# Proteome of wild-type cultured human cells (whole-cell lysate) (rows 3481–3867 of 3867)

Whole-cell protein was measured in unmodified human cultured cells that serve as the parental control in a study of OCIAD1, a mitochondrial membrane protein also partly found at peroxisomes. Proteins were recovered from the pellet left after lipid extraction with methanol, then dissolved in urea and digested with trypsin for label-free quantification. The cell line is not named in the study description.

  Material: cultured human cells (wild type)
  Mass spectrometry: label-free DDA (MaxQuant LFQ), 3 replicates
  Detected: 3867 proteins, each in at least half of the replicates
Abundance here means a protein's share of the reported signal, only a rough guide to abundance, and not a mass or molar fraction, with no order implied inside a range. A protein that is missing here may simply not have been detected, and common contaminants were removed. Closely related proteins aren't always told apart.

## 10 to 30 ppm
gene_name	accession	protein
AARSD1	Q9BTE6	Alanyl-tRNA editing protein Aarsd1
AASDHPPT	Q9NRN7	L-aminoadipate-semialdehyde dehydrogenase-phosphopantetheinyl transferase
ABCB8	Q9NUT2	Mitochondrial potassium channel ATP-binding subunit
ABHD16A	O95870	Phosphatidylserine lipase ABHD16A
ABRAXAS2	Q15018	BRISC complex subunit Abraxas 2
ACADL	P28330	Long-chain specific acyl-CoA dehydrogenase, mitochondrial
ADAM15	Q13444	Disintegrin and metalloproteinase domain-containing protein 15
AFG2B	Q9BVQ7	ATPase family gene 2 protein homolog B
ALKBH1	Q13686	Nucleic acid dioxygenase ALKBH1
ANAPC1	Q9H1A4	Anaphase-promoting complex subunit 1
ANO10	Q9NW15	Anoctamin-10
APOBEC3B/APOBEC3A	Q9UH17	DNA dC->dU-editing enzyme APOBEC-3B
ARVCF	O00192	Splicing regulator ARVCF
ASCC2	Q9H1I8	Activating signal cointegrator 1 complex subunit 2
BABAM2	Q9NXR7	BRISC and BRCA1-A complex member 2
BAG5	Q9UL15	BAG family molecular chaperone regulator 5
BRPF3	Q9ULD4	Bromodomain and PHD finger-containing protein 3
C17orf75	Q9HAS0	Protein Njmu-R1
CAB39	Q9Y376	Calcium-binding protein 39
CADM4	Q8NFZ8	Cell adhesion molecule 4
CAVIN1	Q6NZI2	Caveolae-associated protein 1
CD46	P15529	Membrane cofactor protein
CD55	P08174	Complement decay-accelerating factor
CDCA7L	Q96GN5	Cell division cycle-associated 7-like protein
CENPH	Q9H3R5	Centromere protein H
CETN3	O15182	Centrin-3
CHDH	Q8NE62	Choline dehydrogenase, mitochondrial
CIT	O14578	Citron Rho-interacting kinase
CMBL	Q96DG6	Carboxymethylenebutenolidase homolog
CMTR1	Q8N1G2	Cap-specific mRNA (nucleoside-2'-O-)-methyltransferase 1
CRELD1	Q96HD1	Protein disulfide isomerase CRELD1
CTNNAL1	Q9UBT7	Alpha-catulin
CUL4A	Q13619	Cullin-4A
CUL5	Q93034	Cullin-5
D2HGDH	Q8N465	D-2-hydroxyglutarate dehydrogenase, mitochondrial
DAGLB	Q8NCG7	Diacylglycerol lipase-beta
DIP2B	Q9P265	Disco-interacting protein 2 homolog B
DLG3	Q92796	Disks large homolog 3
DVL2	O14641	Segment polarity protein dishevelled homolog DVL-2
EGFR	P00533	Epidermal growth factor receptor
EGLN1	Q9GZT9	Egl nine homolog 1
EIF1B	O60739	Eukaryotic translation initiation factor 1b
ELOA	Q14241	Elongin-A
ENDOD1	O94919	Endonuclease domain-containing 1 protein
EOGT	Q5NDL2	EGF domain-specific O-linked N-acetylglucosamine transferase
EPHA4	P54764	Ephrin type-A receptor 4
ERAP2	Q6P179	Endoplasmic reticulum aminopeptidase 2
EXOC5	O00471	Exocyst complex component 5
EXOC6	Q8TAG9	Exocyst complex component 6
EXOC7	Q9UPT5	Exocyst complex component 7
EXOG	Q9Y2C4	Nuclease EXOG, mitochondrial
EXT2	Q93063	Exostosin-2
FAH	P16930	Fumarylacetoacetase
FAM169A	Q9Y6X4	Soluble lamin-associated protein of 75 kDa
FAM234A	Q9H0X4	Protein FAM234A
FNTA	P49354	Protein farnesyltransferase/geranylgeranyltransferase type-1 subunit alpha
FTO	Q9C0B1	Alpha-ketoglutarate-dependent dioxygenase FTO
FTSJ1	Q9UET6	tRNA (cytidine(32)/guanosine(34)-2'-O)-methyltransferase
GALNT3	Q14435	Polypeptide N-acetylgalactosaminyltransferase 3
GBE1	Q04446	1,4-alpha-glucan-branching enzyme
GCA	P28676	Grancalcin
GDAP1	Q8TB36	Ganglioside-induced differentiation-associated protein 1
GGT1/GGT2P/GGT3P	P19440	Glutathione hydrolase 1 proenzyme
GINS2	Q9Y248	DNA replication complex GINS protein PSF2
GINS4	Q9BRT9	DNA replication complex GINS protein SLD5
GLUL	P15104	Glutamine synthetase
GMPPA	Q96IJ6	Mannose-1-phosphate guanylyltransferase regulatory subunit alpha
GNPNAT1	Q96EK6	Glucosamine 6-phosphate N-acetyltransferase
GOLM1	Q8NBJ4	Golgi membrane protein 1
GPAT4	Q86UL3	Glycerol-3-phosphate acyltransferase 4
GPATCH4	Q5T3I0	G patch domain-containing protein 4
GPN1	Q9HCN4	GPN-loop GTPase 1
GRK6	P43250	G protein-coupled receptor kinase 6
GTPBP8	Q8N3Z3	GTP-binding protein 8
HAUS5	O94927	HAUS augmin-like complex subunit 5
HEATR3	Q7Z4Q2	HEAT repeat-containing protein 3
HGH1	Q9BTY7	Protein HGH1 homolog
HIP1R	O75146	Huntingtin-interacting protein 1-related protein
HOXA13	P31271	Homeobox protein Hox-A13
HPF1	Q9NWY4	Histone PARylation factor 1
IFI16	Q16666	Gamma-interferon-inducible protein 16
IGSF3	O75054	Immunoglobulin superfamily member 3
IMPDH1	P20839	Inosine-5'-monophosphate dehydrogenase 1
INPP5A	Q14642	Inositol polyphosphate-5-phosphatase A
IPO11	Q9UI26	Importin-11
IRF2BP1	Q8IU81	Interferon regulatory factor 2-binding protein 1
ITGA3	P26006	Integrin alpha-3
JMJD6	Q6NYC1	Bifunctional arginine demethylase and lysyl-hydroxylase JMJD6
KCTD5	Q9NXV2	BTB/POZ domain-containing protein KCTD5
KDM3B	Q7LBC6	Lysine-specific demethylase 3B
KIF2C	Q99661	Kinesin-like protein KIF2C
LARP7	Q4G0J3	La-related protein 7
LENG8	Q96PV6	Leukocyte receptor cluster member 8
LETMD1	Q6P1Q0	LETM1 domain-containing protein 1
LGMN	Q99538	Legumain
LMO7	Q8WWI1	LIM domain only protein 7
LRBA	P50851	Lipopolysaccharide-responsive and beige-like anchor protein
LRCH3	Q96II8	DISP complex protein LRCH3
LRIF1	Q5T3J3	Ligand-dependent nuclear receptor-interacting factor 1
LRRC41	Q15345	Leucine-rich repeat-containing protein 41
LRRC8E	Q6NSJ5	Volume-regulated anion channel subunit LRRC8E
LZIC	Q8WZA0	Protein LZIC
MAN1B1	Q9UKM7	Endoplasmic reticulum mannosyl-oligosaccharide 1,2-alpha-mannosidase
MAPK14	Q16539	Mitogen-activated protein kinase 14
MCEE	Q96PE7	Methylmalonyl-CoA epimerase, mitochondrial
MCRIP1	C9JLW8	Mapk-regulated corepressor-interacting protein 1
MED16	Q9Y2X0	Mediator of RNA polymerase II transcription subunit 16
MEGF8	Q7Z7M0	Multiple epidermal growth factor-like domains protein 8
METAP1D	Q6UB28	Methionine aminopeptidase 1D, mitochondrial
METTL15	A6NJ78	12S rRNA N(4)-cytidine methyltransferase METTL15
MGRN1	O60291	E3 ubiquitin-protein ligase MGRN1
MMP15	P51511	Matrix metalloproteinase-15
MSH3	P20585	DNA mismatch repair protein Msh3
MTERF3	Q96E29	Transcription termination factor 3, mitochondrial
MTNAP1	Q9BSJ5	Mitochondrial nucleoid-associated protein 1
MTRF1	O75570	Peptide chain release factor 1, mitochondrial
MYADM	Q96S97	Myeloid-associated differentiation marker
MYCBP	Q99417	c-Myc-binding protein
NCDN	Q9UBB6	Neurochondrin
NDFIP1	Q9BT67	NEDD4 family-interacting protein 1
NELFB	Q8WX92	Negative elongation factor B
NELFCD	Q8IXH7	Negative elongation factor C/D
NHERF2	Q15599	Na(+)/H(+) exchange regulatory cofactor NHE-RF2
NISCH	Q9Y2I1	Nischarin
NOB1	Q9ULX3	RNA-binding protein NOB1
NOM1	Q5C9Z4	Nucleolar MIF4G domain-containing protein 1
NOTCH2	Q04721	Neurogenic locus notch homolog protein 2
NSD3	Q9BZ95	Histone-lysine N-methyltransferase NSD3
NT5C	Q8TCD5	5'(3')-deoxyribonucleotidase, cytosolic type
NT5DC1	Q5TFE4	5'-nucleotidase domain-containing protein 1
NXT1	Q9UKK6	NTF2-related export protein 1
OGA	O60502	Protein O-GlcNAcase
OGFOD3	Q6PK18	2-oxoglutarate and iron-dependent oxygenase domain-containing protein 3
P3H2	Q8IVL5	Prolyl 3-hydroxylase 2
PANX1	Q96RD7	Pannexin-1
PARS2	Q7L3T8	Probable proline--tRNA ligase, mitochondrial
PCBD2	Q9H0N5	Pterin-4-alpha-carbinolamine dehydratase 2
PDCD2L	Q9BRP1	Programmed cell death protein 2-like
PDCL3	Q9H2J4	Phosducin-like protein 3
PDXDC1	Q6P996	Pyridoxal-dependent decarboxylase domain-containing protein 1
PGS1	Q32NB8	CDP-diacylglycerol--glycerol-3-phosphate 3-phosphatidyltransferase, mitochondrial
PIGO	Q8TEQ8	GPI ethanolamine phosphate transferase 3, catalytic subunit
PIGX	Q8TBF5	GPI alpha-1,4-mannosyltransferase I, stabilizing subunit
PIP5K1A	Q99755	Phosphatidylinositol 4-phosphate 5-kinase type-1 alpha
PISD	Q9UG56	Phosphatidylserine decarboxylase proenzyme, mitochondrial
PITPNA	Q00169	Phosphatidylinositol transfer protein alpha isoform
PLPP6	Q8IY26	Polyisoprenoid diphosphate/phosphate phosphohydrolase PLPP6
PPTC7	Q8NI37	Protein phosphatase PTC7 homolog
PRIM1	P49642	DNA primase small subunit
PSME1	Q06323	Proteasome activator complex subunit 1
PTPN13	Q12923	Tyrosine-protein phosphatase non-receptor type 13
PYURF	Q96I23	Protein preY, mitochondrial
RBBP9	O75884	Serine hydrolase RBBP9
RIC8A	Q9NPQ8	Chaperone Ric-8A
RPUSD4	Q96CM3	Pseudouridylate synthase RPUSD4, mitochondrial
RRAGA/RRAGB	Q7L523	Ras-related GTP-binding protein A
RREB1	Q92766	Ras-responsive element-binding protein 1
SCYL1	Q96KG9	N-terminal kinase-like protein
SEC24B	O95487	Protein transport protein Sec24B
SIN3A	Q96ST3	Paired amphipathic helix protein Sin3a
SIRT3	Q9NTG7	NAD-dependent protein deacetylase sirtuin-3, mitochondrial
SLC27A3	Q5K4L6	Long-chain fatty acid transport protein 3
SLC4A1AP	Q9BWU0	Kanadaptin
SPC25	Q9HBM1	Kinetochore protein Spc25
SPIN1	Q9Y657	Spindlin-1
SPPL2A	Q8TCT8	Signal peptide peptidase-like 2A
SQLE	Q14534	Squalene monooxygenase
SRCAP	Q6ZRS2	Helicase SRCAP
SSU72	Q9NP77	RNA polymerase II subunit A C-terminal domain phosphatase SSU72
STARD3NL	O95772	STARD3 N-terminal-like protein
STK24	Q9Y6E0	Serine/threonine-protein kinase 24
STRIP1	Q5VSL9	Striatin-interacting protein 1
STX16	O14662	Syntaxin-16
TCAF1	Q9Y4C2	TRPM8 channel-associated factor 1
TEAD4/TEAD1/TEAD3/…	Q15561	Transcriptional enhancer factor TEF-3
TKFC	Q3LXA3	Triokinase/FMN cyclase
TMEM177	Q53S58	Transmembrane protein 177
TOP3A	Q13472	DNA topoisomerase 3-alpha
TP53RK	Q96S44	EKC/KEOPS complex subunit TP53RK
TPRKB	Q9Y3C4	EKC/KEOPS complex subunit TPRKB
TRMT1	Q9NXH9	tRNA (guanine(26)-N(2))-dimethyltransferase
UBAC2	Q8NBM4	Ubiquitin-associated domain-containing protein 2
UBAP2	Q5T6F2	Ubiquitin-associated protein 2
UBE2V2	Q15819	Ubiquitin-conjugating enzyme E2 variant 2
UBLCP1	Q8WVY7	Ubiquitin-like domain-containing CTD phosphatase 1
UBR5	O95071	E3 ubiquitin-protein ligase UBR5
UGDH	O60701	UDP-glucose 6-dehydrogenase
UGT8	Q16880	2-hydroxyacylsphingosine 1-beta-galactosyltransferase
UNC119B	A6NIH7	Protein unc-119 homolog B
USP11	P51784	Ubiquitin carboxyl-terminal hydrolase 11
UTRN	P46939	Utrophin
UXS1	Q8NBZ7	UDP-glucuronic acid decarboxylase 1
VPS13C	Q709C8	Intermembrane lipid transfer protein VPS13C
VPS16	Q9H269	Vacuolar protein sorting-associated protein 16 homolog
VPS18	Q9P253	Vacuolar protein sorting-associated protein 18 homolog
WASHC2A/WASHC2C	Q641Q2	WASH complex subunit 2A
XPOT	O43592	Exportin-T
ZC3H7B	Q9UGR2	Zinc finger CCCH domain-containing protein 7B

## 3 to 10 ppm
gene_name	accession	name
ABCF3	Q9NUQ8	ATP-binding cassette sub-family F member 3
ACSS1	Q9NUB1	Acetyl-coenzyme A synthetase 2-like, mitochondrial
ACTR1B	P42025	Beta-centractin
ADA	P00813	Adenosine deaminase
AGRN	O00468	Agrin
ALAS1	P13196	5-aminolevulinate synthase, non-specific, mitochondrial
ALKBH7	Q9BT30	Alpha-ketoglutarate-dependent dioxygenase alkB homolog 7, mitochondrial
ANXA3	P12429	Annexin A3
APAF1	O14727	Apoptotic protease-activating factor 1
ARFGAP3	Q9NP61	ADP-ribosylation factor GTPase-activating protein 3
ARHGEF7	Q14155	Rho guanine nucleotide exchange factor 7
ARID3B	Q8IVW6	AT-rich interactive domain-containing protein 3B
ARSB	P15848	Arylsulfatase B
ASCC3	Q8N3C0	Activating signal cointegrator 1 complex subunit 3
ATG4B	Q9Y4P1	Cysteine protease ATG4B
ATL1	Q8WXF7	Atlastin-1
ATL3	Q6DD88	Atlastin-3
ATP7A	Q04656	Copper-transporting ATPase 1
BCAM	P50895	Basal cell adhesion molecule
BDH2	Q9BUT1	Dehydrogenase/reductase SDR family member 6
BEND3	Q5T5X7	BEN domain-containing protein 3
BRAT1	Q6PJG6	Integrator complex assembly factor BRAT1
CAMSAP3	Q9P1Y5	Calmodulin-regulated spectrin-associated protein 3
CARS1	P49589	Cysteine--tRNA ligase, cytoplasmic
CCZ1/CCZ1B	P86791	Vacuolar fusion protein CCZ1 homolog
CDC123	O75794	Translation initiation factor eIF2 assembly protein
CENPK	Q9BS16	Centromere protein K
CENPM	Q9NSP4	Centromere protein M
CERS1	P27544	Ceramide synthase 1
CHD2	O14647	Chromodomain-helicase-DNA-binding protein 2
CHTF18	Q8WVB6	Chromosome transmission fidelity protein 18 homolog
CLYBL	Q8N0X4	Citramalyl-CoA lyase, mitochondrial
CMC4	P56277	Cx9C motif-containing protein 4
CNOT10	Q9H9A5	CCR4-NOT transcription complex subunit 10
COMMD10	Q9Y6G5	COMM domain-containing protein 10
COMMD4	Q9H0A8	COMM domain-containing protein 4
COMMD9	Q9P000	COMM domain-containing protein 9
COX18	Q8N8Q8	Cytochrome c oxidase assembly protein COX18, mitochondrial
CTPS2	Q9NRF8	CTP synthase 2
DBR1	Q9UK59	Lariat debranching enzyme
DCK	P27707	Deoxycytidine kinase
DDB2	Q92466	DNA damage-binding protein 2
DGLUCY	Q7Z3D6	D-glutamate cyclase, mitochondrial
DNAJC30	Q96LL9	DnaJ homolog subfamily C member 30, mitochondrial
DOHH	Q9BU89	Deoxyhypusine hydroxylase
DPH2	Q9BQC3	2-(3-amino-3-carboxypropyl)histidine synthase subunit 2
DPP7	Q9UHL4	Dipeptidyl peptidase 2
EEPD1	Q7L9B9	Endonuclease/exonuclease/phosphatase family domain-containing protein 1
EFNA5	P52803	Ephrin-A5
EHD1	Q9H4M9	EH domain-containing protein 1
ELP3	Q9H9T3	Elongator complex protein 3
EP400	Q96L91	E1A-binding protein p400
FASTKD1	Q53R41	FAST kinase domain-containing protein 1, mitochondrial
FDX2	Q6P4F2	Ferredoxin-2, mitochondrial
FOXRED2	Q8IWF2	FAD-dependent oxidoreductase domain-containing protein 2
FYCO1	Q9BQS8	FYVE and coiled-coil domain-containing protein 1
GATM	P50440	Glycine amidinotransferase, mitochondrial
GCFC2	P16383	Intron Large complex component GCFC2
GEMIN2	O14893	Gem-associated protein 2
GGA1	Q9UJY5	ADP-ribosylation factor-binding protein GGA1
GGT7	Q9UJ14	Glutathione hydrolase 7
GLB1L2	Q8IW92	Beta-galactosidase-1-like protein 2
GNAZ	P19086	Guanine nucleotide-binding protein G(z) subunit alpha
GPATCH1	Q9BRR8	G patch domain-containing protein 1
GPC3	P51654	Glypican-3
GTF2E1	P29083	General transcription factor IIE subunit 1
HMOX1	P09601	Heme oxygenase 1
INTS11	Q5TA45	Integrator complex subunit 11
INTS14	Q96SY0	Integrator complex subunit 14
IQGAP3	Q86VI3	Ras GTPase-activating-like protein IQGAP3
ITGA4	P13612	Integrin alpha-4
KCMF1	Q9P0J7	E3 ubiquitin-protein ligase KCMF1
KIDINS220	Q9ULH0	Kinase D-interacting substrate of 220 kDa
KIF1A	Q12756	Kinesin-like protein KIF1A
LARP4B	Q92615	La-related protein 4B
LCMT1	Q9UIC8	Leucine carboxyl methyltransferase 1
LDAH	Q9H6V9	Lipid droplet-associated hydrolase
LLGL2	Q6P1M3	LLGL scribble cell polarity complex component 2
LPP	Q93052	Lipoma-preferred partner
LRP1	Q07954	Prolow-density lipoprotein receptor-related protein 1
LRRC57	Q8N9N7	Leucine-rich repeat-containing protein 57
MAN2B2	Q9Y2E5	Epididymis-specific alpha-mannosidase
MAZ	P56270	Myc-associated zinc finger protein
MBD3	O95983	Methyl-CpG-binding domain protein 3
MET	P08581	Hepatocyte growth factor receptor
METTL13	Q8N6R0	eEF1A lysine and N-terminal methyltransferase
MNAT1	P51948	CDK-activating kinase assembly factor MAT1
MOCS1	Q9NZB8	Molybdenum cofactor biosynthesis protein 1
MORF4L1	Q9UBU8	Mortality factor 4-like protein 1
MRM1	Q6IN84	rRNA methyltransferase 1, mitochondrial
MTFMT	Q96DP5	Methionyl-tRNA formyltransferase, mitochondrial
MVD	P53602	Diphosphomevalonate decarboxylase
MYL6B	P14649	Myosin light chain 6B
MYO1E	Q12965	Unconventional myosin-Ie
NACC1	Q96RE7	Nucleus accumbens-associated protein 1
NCOR1	O75376	Nuclear receptor corepressor 1
NEDD4	P46934	E3 ubiquitin-protein ligase NEDD4
NEFL	P07196	Neurofilament light polypeptide
NEK7	Q8TDX7	Serine/threonine-protein kinase Nek7
NELFA	Q9H3P2	Negative elongation factor A
NEO1	Q92859	Neogenin
NF2	P35240	Merlin
NIBAN2	Q96TA1	Protein Niban 2
NSUN5	Q96P11	28S rRNA (cytosine-C(5))-methyltransferase
NUDCD3	Q8IVD9	NudC domain-containing protein 3
NUMB	P49757	Protein numb homolog
OGFOD1	Q8N543	Prolyl 3-hydroxylase OGFOD1
PALLD	Q8WX93	Palladin
PALM2AKAP2	Q9Y2D5	PALM2-AKAP2 fusion protein
PALS1	Q8N3R9	Protein PALS1
PANK4	Q9NVE7	4'-phosphopantetheine phosphatase
PARP16	Q8N5Y8	Protein mono-ADP-ribosyltransferase PARP16
PDIA5	Q14554	Protein disulfide-isomerase A5
PDSS1	Q5T2R2	All trans-polyprenyl-diphosphate synthase PDSS1
PEG10	Q86TG7	Retrotransposon-derived protein PEG10
PHAX	Q9H814	Phosphorylated adapter RNA export protein
PIP4K2A	P48426	Phosphatidylinositol 5-phosphate 4-kinase type-2 alpha
PIP4K2B	P78356	Phosphatidylinositol 5-phosphate 4-kinase type-2 beta
PKN1	Q16512	Serine/threonine-protein kinase N1
PKP4	Q99569	Plakophilin-4
PLCB3	Q01970	1-phosphatidylinositol 4,5-bisphosphate phosphodiesterase beta-3
PLCG1	P19174	1-phosphatidylinositol 4,5-bisphosphate phosphodiesterase gamma-1
PLXNA1/PLXNA4	Q9UIW2	Plexin-A1
PNPLA8	Q9NP80	Calcium-independent phospholipase A2-gamma
POLE	Q07864	DNA polymerase epsilon catalytic subunit A
PPFIBP1	Q86W92	Liprin-beta-1
PPIC	P45877	Peptidyl-prolyl cis-trans isomerase C
PPP2R5C	Q13362	Serine/threonine-protein phosphatase 2A 56 kDa regulatory subunit gamma isoform
PPP6R3	Q5H9R7	Serine/threonine-protein phosphatase 6 regulatory subunit 3
PRCC	Q92733	Proline-rich protein PRCC
PSME4	Q14997	Proteasome activator complex subunit 4
RAB4B	P61018	Ras-related protein Rab-4B
RANBP6	O60518	Ran-binding protein 6
RBFA	Q8N0V3	Putative ribosome-binding factor A, mitochondrial
RFX1	P22670	MHC class II regulatory factor RFX1
ROCK1	Q13464	Rho-associated protein kinase 1
RPP40	O75818	Ribonuclease P protein subunit p40
SCD5	Q86SK9	Stearoyl-CoA desaturase 5
SDSL	Q96GA7	Serine dehydratase-like
SLC12A4	Q9UP95	Solute carrier family 12 member 4
SLC25A14	O95258	Brain mitochondrial carrier protein 1
SLC25A33	Q9BSK2	Solute carrier family 25 member 33
SLC4A7	Q9Y6M7	Sodium bicarbonate cotransporter 3
SMAD4	Q13485	Mothers against decapentaplegic homolog 4
SMAD5	Q99717	Mothers against decapentaplegic homolog 5
SNX18	Q96RF0	Sorting nexin-18
SPAST	Q9UBP0	Spastin
SPATA20	Q8TB22	Spermatogenesis-associated protein 20
SRGAP2/SRGAP2B/SRGAP2C	O75044	SLIT-ROBO Rho GTPase-activating protein 2
SRR	Q9GZT4	Serine racemase
STEAP2	Q8NFT2	Metalloreductase STEAP2
TAB1	Q15750	TGF-beta-activated kinase 1 and MAP3K7-binding protein 1
TATDN1	Q6P1N9	Deoxyribonuclease TATDN1
TBC1D24	Q9ULP9	TBC1 domain family member 24
TBC1D9B	Q66K14	TBC1 domain family member 9B
TCTN3	Q6NUS6	Tectonic-3
TNKS1BP1	Q9C0C2	182 kDa tankyrase-1-binding protein
TNPO2	O14787	Transportin-2
TPD52L1	Q16890	Tumor protein D53
TRIM33	Q9UPN9	E3 ubiquitin-protein ligase TRIM33
TRMT2A	Q8IZ69	tRNA (uracil-5-)-methyltransferase homolog A
TTC4	O95801	Tetratricopeptide repeat protein 4
TTK	P33981	Dual specificity protein kinase TTK
TUBGCP3	Q96CW5	Gamma-tubulin complex component 3
UACA	Q9BZF9	Uveal autoantigen with coiled-coil domains and ankyrin repeats
UBE4B	O95155	Ubiquitin conjugation factor E4 B
ULBP2	Q9BZM5	UL16-binding protein 2
USP15	Q9Y4E8	Ubiquitin carboxyl-terminal hydrolase 15
USP19	O94966	Ubiquitin carboxyl-terminal hydrolase 19
USP24	Q9UPU5	Ubiquitin carboxyl-terminal hydrolase 24
VANGL2	Q9ULK5	Vang-like protein 2
WASHC5	Q12768	WASH complex subunit 5
WNK1	Q9H4A3	Serine/threonine-protein kinase WNK1
YKT6	O15498	Synaptobrevin homolog YKT6
ZC3H7A	Q8IWR0	Zinc finger CCCH domain-containing protein 7A
ZC3HC1	Q86WB0	Zinc finger C3HC-type protein 1
ZCCHC3	Q9NUD5	Zinc finger CCHC domain-containing protein 3
ZCCHC9	Q8N567	Zinc finger CCHC domain-containing protein 9
ZDHHC5	Q9C0B5	Palmitoyltransferase ZDHHC5
ZMYM3	Q14202	Zinc finger MYM-type protein 3
ZMYND8	Q9ULU4	MYND-type zinc finger-containing chromatin reader ZMYND8
ZNF148	Q9UQR1	Zinc finger protein 148
ZNF316	A6NFI3	Zinc finger protein 316

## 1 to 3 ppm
gene	accession	description
CRADD	P78560	Death domain-containing protein CRADD
HMBS	P08397	Porphobilinogen deaminase
MYOF	Q9NZM1	Myoferlin
NCAPD3	P42695	Condensin-2 complex subunit D3
PDCD2	Q16342	Programmed cell death protein 2
SAAL1	Q96ER3	Protein SAAL1